# Splicing factor 3a subunit 1 (SF3A1) in Gallus gallus

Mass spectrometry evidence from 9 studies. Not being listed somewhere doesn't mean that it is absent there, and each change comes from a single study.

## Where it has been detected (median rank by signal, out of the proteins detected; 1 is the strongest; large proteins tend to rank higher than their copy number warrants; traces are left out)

- bursa of Fabricius (Gallus gallus with Reticuloendotheliosis virus) | #270 of 5600 (1 study)
- midbrain | #310 of 5800 (1 study)
- DT40 cells | #410 of 5100 (2 studies, 280 to 530)
- chondrogenic micromass culture | #630 of 5900 (1 study)
- brain | #910 of 6300 (1 study)
- liver | #740 of 3300 (2 studies, 690 to 790)

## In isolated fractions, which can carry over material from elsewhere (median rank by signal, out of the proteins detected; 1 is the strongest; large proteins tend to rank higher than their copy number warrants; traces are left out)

- DT40 cells, chromatin | #150 of 4200 (1 study)

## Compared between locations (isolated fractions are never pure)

- migrasomes (collagen) vs cell body — Gallus gallus embryo cells — 2-fold lower (n=3)
- migrasomes (trypsin) vs cell body — Gallus gallus embryo cells — 2.1-fold lower (n=2)